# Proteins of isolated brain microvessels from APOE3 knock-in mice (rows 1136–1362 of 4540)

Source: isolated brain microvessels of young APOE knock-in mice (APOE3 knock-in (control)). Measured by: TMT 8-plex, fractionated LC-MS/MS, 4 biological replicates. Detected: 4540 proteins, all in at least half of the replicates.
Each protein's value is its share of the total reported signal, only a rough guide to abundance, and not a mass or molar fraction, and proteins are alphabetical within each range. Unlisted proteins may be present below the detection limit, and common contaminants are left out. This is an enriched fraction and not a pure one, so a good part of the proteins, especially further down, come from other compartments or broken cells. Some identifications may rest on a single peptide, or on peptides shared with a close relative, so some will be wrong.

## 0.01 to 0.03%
ATP-binding cassette sub-family A member 9 (Abca9): known location: membrane; Iron-sulfur clusters transporter ABCB7, mitochondrial (Abcb7): known location: mitochondrion; Palmitoyl-protein thioesterase ABHD10, mitochondrial (Abhd10): known location: mitochondrion; Acyl-CoA dehydrogenase family member 10 (Acad10); Complex I assembly factor ACAD9, mitochondrial (Acad9): known location: mitochondrion; Short-chain specific acyl-CoA dehydrogenase, mitochondrial (Acads): known location: mitochondrion; Acyl-coenzyme A thioesterase 9, mitochondrial (Acot9): known location: mitochondrion; Medium-chain acyl-CoA ligase ACSF2, mitochondrial (Acsf2): known location: mitochondrion; Beta-centractin (Actr1b): known location: cytoplasm and cytoskeleton; Actin-related protein 8 (Actr8): known location: nucleus and chromosome; Double-stranded RNA-specific adenosine deaminase (Adar): known location: cytoplasm and nucleus; Adhesion G-protein coupled receptor G1 (Adgrg1): known location: cell membrane and secreted; Adhesion G protein-coupled receptor L4 (Adgrl4): known location: cell membrane; Acylglycerol kinase, mitochondrial (Agk): known location: mitochondrion; Protein argonaute-2 (Ago2): known location: cytoplasm and p-body; 1-acyl-sn-glycerol-3-phosphate acyltransferase gamma (Agpat3): known location: endoplasmic reticulum and nucleus; 1-acyl-sn-glycerol-3-phosphate acyltransferase delta (Agpat4): known location: endoplasmic reticulum; Androgen-induced gene 1 protein (Aig1): known location: cell membrane; A-kinase anchor protein 9 (Akap9): known location: Golgi and cytoplasm; Aldo-keto reductase family 1 member A1 (Akr1a1): known location: cytoplasm and cytosol; Aldo-keto reductase family 1 member B1 (Akr1b1): known location: cytoplasm; Retinal dehydrogenase 2 (Aldh1a2): known location: cytoplasm; Angiomotin (Amot): known location: cell junction and tight junction; AP-3 complex subunit sigma-1 (Ap3s1): known location: Golgi and cytoplasmic vesicle membrane; Acylamino-acid-releasing enzyme (Apeh): known location: cytoplasm; Arfaptin-1 (Arfip1): known location: Golgi; Rho guanine nucleotide exchange factor 1 (Arhgef1): known location: cytoplasm and membrane; AT-rich interactive domain-containing protein 1A (Arid1a): known location: nucleus; ADP-ribosylation factor-like protein 6-interacting protein 1 (Arl6ip1): known location: endomembrane system and endoplasmic reticulum.
Actin-related protein 2/3 complex subunit 5-like protein (Arpc5l): known location: cytoplasm and cytoskeleton; Atlastin-3 (Atl3): known location: endoplasmic reticulum; Endoplasmic reticulum transmembrane helix translocase (Atp13a1): known location: endoplasmic reticulum; ATP synthase peripheral stalk subunit F6, mitochondrial (Atp5pf): known location: mitochondrion; Bromodomain-containing protein 4 (Brd4): known location: nucleus and chromosome; Transcription factor BTF3 (Btf3): known location: cytoplasm and nucleus; Bystin (Bysl): known location: cytoplasm and nucleus; Complement C3 (C3): known location: secreted and cell surface; Caprin-1 (Caprin1): known location: cytoplasm and cytoplasmic ribonucleoprotein granule; F-actin-capping protein subunit beta (Capzb): known location: cytoplasm and cytoskeleton; 3-oxoacyl-[acyl-carrier-protein] reductase (Cbr4): known location: mitochondrion; Chromobox protein homolog 3 (Cbx3): known location: nucleus; Mitochondrial potassium channel (Ccdc51): known location: mitochondrion; Serine/threonine-protein kinase MRCK beta (Cdc42bpb): known location: cytoplasm and cell membrane; Cell surface hyaluronidase (Cemip2): known location: cell membrane; Cofilin-2 (Cfl2): known location: nucleus and cytoplasm; Citramalyl-CoA lyase, mitochondrial (Clybl): known location: mitochondrion; Cytidine monophospho-N-acetylneuraminic acid synthetase (Cmas); Cytochrome c oxidase subunit 6B1 (Cox6b1): known location: mitochondrion; Cleavage and polyadenylation specificity factor subunit 2 (Cpsf2): known location: nucleus; Casein kinase II subunit alpha' (Csnk2a2): known location: nucleus and cytoplasm; Cytochrome b5 (Cyb5a): known location: endoplasmic reticulum and microsome membrane; Death-associated protein kinase 3 (Dapk3): known location: nucleus and pml body; Lipoamide acyltransferase component of branched-chain alpha-keto acid dehydrogenase complex, mitochondrial (Dbt): known location: mitochondrion; Dynactin subunit 3 (Dctn3): known location: cytoplasm and cytoskeleton; Probable ATP-dependent RNA helicase DDX6 (Ddx6): known location: cytoplasm and p-body; Protein DEK (Dek): known location: nucleus; DENN domain-containing protein 4C (Dennd4c): known location: cytoplasmic vesicle membrane and cell membrane; ATP-dependent RNA helicase DHX15 (Dhx15): known location: nucleus and nucleolus.
DnaJ homolog subfamily B member 2 (Dnajb2): known location: cytoplasm and nucleus; DnaJ homolog subfamily C member 9 (Dnajc9): known location: nucleus and cytoplasm; Cytoplasmic dynein 1 light intermediate chain 2 (Dync1li2): known location: cytoplasm and cytoskeleton; Delta(3,5)-Delta(2,4)-dienoyl-CoA isomerase, mitochondrial (Ech1): known location: mitochondrion and peroxisome; alpha-1,2-Mannosidase (Edem3); Elongation factor 1-beta (Eef1b); Protein EFR3 homolog B (Efr3b): known location: cell membrane and cytoplasm; Eukaryotic translation initiation factor 2 subunit 1 (Eif2s1): known location: cytoplasm and stress granule; Eukaryotic translation initiation factor 3 subunit D (Eif3d): known location: cytoplasm; Eukaryotic translation initiation factor 3 subunit L (Eif3l): known location: cytoplasm; Eukaryotic translation initiation factor 4B (Eif4b); Eukaryotic translation initiation factor 4H (Eif4h): known location: cytoplasm and perinuclear region; Protein enabled homolog (Enah); Transcription and mRNA export factor ENY2 (Eny2): known location: nucleus and nucleoplasm; Band 4.1-like protein 3 (Epb41l3): known location: cytoplasm and cytoskeleton; Mammalian ependymin-related protein 1 (Epdr1): known location: lysosome and secreted; ELKS/Rab6-interacting/CAST family member 1 (Erc1): known location: cytoplasm and cytoskeleton; Electron transfer flavoprotein subunit alpha, mitochondrial (Etfa): known location: mitochondrion; Exocyst complex component 8 (Exoc8): known location: cytoplasm and perinuclear region; Constitutive coactivator of PPAR-gamma-like protein 1 (FAM120A): known location: cytoplasm and cell membrane; rRNA 2'-O-methyltransferase fibrillarin (Fbl): known location: nucleus and nucleolus; Flotillin-1 (Flot1): known location: cell membrane and endosome; Formin-binding protein 1-like (Fnbp1l); FRY-like transcription coactivator (Fryl); Far upstream element (FUSE)-binding protein 3 (Fubp3); RNA-binding protein FXR1 (Fxr1): known location: cytoplasm and cytoplasmic ribonucleoprotein granule; Cyclin-G-associated kinase (Gak); Transcriptional repressor p66 alpha (Gatad2a); Golgi-specific brefeldin A-resistance guanine nucleotide exchange factor 1 (Gbf1): known location: Golgi and endoplasmic reticulum.
ARF GTPase-activating protein GIT2 (Git2); Golgi integral membrane protein 4 (Golim4); Metabotropic glutamate receptor 3 (Grm3): known location: cell membrane; Beta-glucuronidase (Gusb): known location: lysosome and endoplasmic reticulum; Histone H2B type 2-E (H2bc21): known location: nucleus and chromosome; Histidine--tRNA ligase, cytoplasmic (Hars1): known location: cytoplasm; HAUS augmin-like complex subunit 7 (Haus7): known location: cytoplasm and cytoskeleton; E3 ubiquitin-protein ligase HECTD1 (Hectd1); Heat shock protein 105 kDa (Hsph1): known location: cytoplasm and nucleus; Huntingtin (Htt); Isoleucine--tRNA ligase, cytoplasmic (Iars1): known location: cytoplasm and cytosol; Interferon-induced helicase C domain-containing protein 1 (Ifih1): known location: cytoplasm and nucleus; Inositol polyphosphate-5-phosphatase A (Inpp5a): known location: cell membrane and cell projection; Integrator complex subunit 12 (Ints12): known location: nucleus; Immunity-related GTPase family M protein 2 (Irgm2): known location: cytoplasmic vesicle membrane and Golgi; E3 ubiquitin-protein ligase Itchy (Itch): known location: cell membrane and cytoplasm; Alpha-4 integrin (Itga4); BTB/POZ domain-containing protein KCTD12 (Kctd12); Potassium channel tetramerisation domain containing 12b, isoform CRA_a (Kctd12b); Kinesin family member 13B (Kif13b); Kinesin light chain 4 (Klc4): known location: cytoplasm and cytoskeleton; Importin subunit alpha-3 (Kpna4); DNA ligase 3 (Lig3): known location: nucleus; LIM and senescent cell antigen-like-containing domain protein 2 (Lims2): known location: cell junction and focal adhesion; Protein ERGIC-53 (Lman1): known location: endoplasmic reticulum and Golgi; Leucine-rich repeat-containing protein 59 (Lrrc59): known location: microsome membrane and endoplasmic reticulum; Leukotriene A-4 hydrolase (Lta4h): known location: cytoplasm; Lumican (Lum): known location: secreted and extracellular space; Microtubule-associated protein 6 (Map6): known location: cytoplasm and cytoskeleton.
Mitogen-activated protein kinase 1 (Mapk1): known location: cytoplasm and cytoskeleton; Microtubule-associated protein RP/EB family member 1 (Mapre1): known location: cytoplasm and cytoskeleton; Membrane protein MLC1 (Mlc1): known location: membrane and cell membrane; Motile sperm domain-containing protein 2 (Mospd2); Large ribosomal subunit protein mL49 (Mrpl49): known location: mitochondrion; Myb-binding protein 1A (Mybbp1a): known location: nucleus and nucleolus; Nuclear receptor corepressor 2 (Ncor2): known location: nucleus; Protein NDRG2 (Ndrg2): known location: cytoplasm and perinuclear region; NADH dehydrogenase [ubiquinone] 1 alpha subcomplex assembly factor 2 (Ndufaf2): known location: mitochondrion; LIM zinc-binding domain-containing Nebulette (Nebl): known location: cytoplasm; Negative elongation factor B (Nelfb): known location: nucleus; NHS-like protein 2 (Nhsl2); Cytosolic purine 5'-nucleotidase (Nt5c2): known location: cytoplasm and cytosol; Netrin-4 (Ntn4): known location: secreted and extracellular space; Nuclear migration protein nudC (Nudc): known location: cytoplasm and cytoskeleton; Nuclear pore complex protein Nup214 (Nup214): known location: nucleus and nuclear pore complex; Nuclear pore complex protein Nup54 (Nup54): known location: nucleus and nuclear pore complex; Nuclear RNA export factor 1 (Nxf1): known location: nucleus and nucleoplasm; Obg-like ATPase 1 (Ola1): known location: cytoplasm and nucleus; Protein OS-9 (Os9): known location: endoplasmic reticulum; Oxysterol-binding protein-related protein 8 (Osbpl8): known location: endoplasmic reticulum and nucleus; Phosphofurin acidic cluster sorting protein 1 (Pacs1): known location: Golgi; Prenylcysteine oxidase 1 (Pcyox1): known location: lysosome; PDZ domain-containing protein 8 (Pdzd8): known location: endoplasmic reticulum; Inactive tyrosine-protein kinase PEAK1 (Peak1): known location: cytoplasm and cytoskeleton; ATP-dependent 6-phosphofructokinase, platelet type (Pfkp): known location: cytoplasm; Membrane-associated progesterone receptor component 2 (Pgrmc2): known location: membrane and nucleus; Phosphatase and actin regulator (Phactr2); E3 SUMO-protein ligase PIAS1 (Pias1): known location: nucleus and pml body.
Phosphatidylinositol 4-phosphate 3-kinase C2 domain-containing subunit alpha (Pik3c2a): known location: cell membrane and cytoplasmic vesicle; Phosphoinositide phospholipase C (Plcb4); Plexin-A2 (Plxna2): known location: cell membrane; Patatin-like phospholipase domain-containing protein 6 (Pnpla6): known location: endoplasmic reticulum; DNA polymerase beta (Polb): known location: nucleus and cytoplasm; Ppfia1 protein (Ppfia1); Calcineurin subunit B type 1 (Ppp3r1): known location: cytoplasm and cytosol; Prolargin (Prelp): known location: secreted and extracellular space; Proline dehydrogenase 1, mitochondrial (Prodh): known location: mitochondrion; Prominin-1 (Prom1): known location: apical cell membrane and cell projection; U4/U6 small nuclear ribonucleoprotein Prp31 (Prpf31): known location: nucleus and cajal body; 26S proteasome regulatory subunit 6B (Psmc4): known location: cytoplasm and nucleus; 26S proteasome non-ATPase regulatory subunit 7 (Psmd7); Receptor-type tyrosine-protein phosphatase gamma (Ptprg): known location: membrane; Receptor-type tyrosine-protein phosphatase zeta (Ptprz1): known location: cell membrane and secreted; Glycogen phosphorylase, brain form (Pygb); Ras-related protein Rab-5A (Rab5a): known location: cell membrane and early endosome membrane; Small ribosomal subunit protein RACK1 (Rack1): known location: cell membrane and cytoplasm; Double-strand-break repair protein rad21 homolog (Rad21): known location: nucleus and chromosome; UV excision repair protein RAD23 homolog B (Rad23b): known location: nucleus and cytoplasm; RNA-binding protein 39 (Rbm39): known location: nucleus; Reticulocalbin-3 (Rcn3): known location: endoplasmic reticulum; Rho family-interacting cell polarization regulator 1 (Ripor1): known location: cytoplasm and Golgi; Large ribosomal subunit protein eL20 (Rpl18a): known location: cytoplasm; Large ribosomal subunit protein eL42 (Rpl36a): known location: cytoplasm; Large ribosomal subunit protein uL6 (Rpl9): known location: cytoplasm; Small ribosomal subunit protein uS12 (Rps23): known location: cytoplasm and cytosol; Ribosomal protein S6 kinase alpha-5 (Rps6ka5): known location: nucleus; Reticulon-3 (Rtn3): known location: endoplasmic reticulum and Golgi.
Protein S100-A6 (S100a6): known location: nucleus and cytoplasm; SAP domain-containing ribonucleoprotein (Sarnp): known location: nucleus; Scavenger receptor class B member 1 (Scarb1): known location: cell membrane and membrane; Septin-10 (Septin10): known location: cytoplasm and cytoskeleton; Antithrombin-III (Serpinc1): known location: secreted and extracellular space; Adapter Sh3bgrl (Sh3bgrl): known location: cytoplasm and cytosol; Sialoadhesin (Siglec1): known location: cell membrane and secreted; Solute carrier family 12 member 9 (Slc12a9): known location: cell membrane and lysosome; Organic anion transporter 3 (Slc22a8): known location: basolateral cell membrane; Mitochondrial carnitine/acylcarnitine carrier protein (Slc25a20): known location: mitochondrion; Long-chain fatty acid transport protein 4 (Slc27a4): known location: endoplasmic reticulum; Proton-coupled zinc antiporter SLC30A9, mitochondrial (Slc30a9): known location: mitochondrion and nucleus; Sodium-coupled neutral amino acid transporter 5 (Slc38a5): known location: cell membrane; Large neutral amino acids transporter small subunit 3 (Slc43a1): known location: cell membrane and apical cell membrane; Sodium/iodide cotransporter (Slc5a5); SAFB-like transcription modulator (Sltm): known location: nucleus; SWI/SNF-related matrix-associated actin-dependent regulator of chromatin subfamily E member 1 (Smarce1): known location: nucleus; Smoothelin (Smtn): known location: cytoplasm and cytoskeleton; Gamma-synuclein (Sncg): known location: cytoplasm and perinuclear region; U1 small nuclear ribonucleoprotein 70 kDa (Snrnp70): known location: nucleus and nucleoplasm; Sorting nexin 1 (Snx1); Sorting nexin (Snx18); Sorbs3 protein (Sorbs3); Sortilin (Sort1): known location: Golgi and endosome membrane; Spindlin-1 (Spin1): known location: nucleus and cytoplasm; Signal recognition particle subunit SRP68 (Srp68): known location: cytoplasm and nucleus; Serine/arginine-rich splicing factor 3 (Srsf3): known location: nucleus and cytoplasm; Striatin-3 (Strn3): known location: cytoplasm and membrane; Steryl-sulfatase (Sts): known location: microsome membrane and endoplasmic reticulum.
Surfeit locus protein 6 (Surf6): known location: nucleus and nucleoplasm; Synaptophysin (Syp): known location: cytoplasmic vesicle and secretory vesicle; Synaptotagmin-1 (Syt1): known location: cytoplasmic vesicle and secretory vesicle membrane; Thrombospondin type-1 domain-containing protein 1 (Thsd1): known location: endosome membrane and cell junction; Transketolase (Tkt); Tumor protein D54 (Tpd52l2); Trafficking protein particle complex subunit 12 (Trappc12): known location: endoplasmic reticulum and nucleus; E3 ubiquitin/ISG15 ligase TRIM25 (Trim25): known location: cytoplasm and stress granule; Tripartite motif-containing protein 42 (Trim42); TRIO and F-actin-binding protein (Triobp): known location: nucleus and cytoplasm; Thyroid hormone receptor interactor 11 (Trip11); E3 ubiquitin-protein ligase TRIP12 (Trip12): known location: nucleus and nucleoplasm; Transient receptor potential cation channel subfamily V member 2 (Trpv2): known location: cell membrane and cytoplasm; Tetraspanin-14 (Tspan14): known location: cell membrane; Cytochrome b-c1 complex subunit 8 (Uqcrq): known location: mitochondrion; Ubiquitin carboxyl-terminal hydrolase 5 (Usp5): known location: cytoplasm and stress granule; Voltage-dependent anion-selective channel protein 2 (Vdac2); Vacuolar protein sorting-associated protein 4A (Vps4a): known location: late endosome membrane and midbody; V-type immunoglobulin domain-containing suppressor of T-cell activation (Vsir): known location: cell membrane; 14-3-3 protein theta (Ywhaq); RIKEN cDNA 5830416A07, isoform CRA_c (Zc3h18); Zinc finger protein 22 (Znf22): known location: nucleus; Zinc finger protein 287 (Znf287): known location: nucleus; Centromere/kinetochore protein zw10 homolog (Zw10): known location: cytoplasm and endoplasmic reticulum.